NADK (NAD(+) kinase), Gallus gallus

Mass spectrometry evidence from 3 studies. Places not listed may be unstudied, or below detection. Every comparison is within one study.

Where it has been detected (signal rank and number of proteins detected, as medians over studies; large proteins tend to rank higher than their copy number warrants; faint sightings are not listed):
• bursa of Fabricius (Gallus gallus with Reticuloendotheliosis virus)	#2900 of 5600 (1 study)
• DT40 cells	#3100 of 6100 (1 study)

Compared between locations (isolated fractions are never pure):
• migrasomes (collagen) vs cell body, in Gallus gallus embryo cells: 1.3× lower (n=3)
• migrasomes (trypsin) vs cell body, in Gallus gallus embryo cells: 1.4× lower (n=2)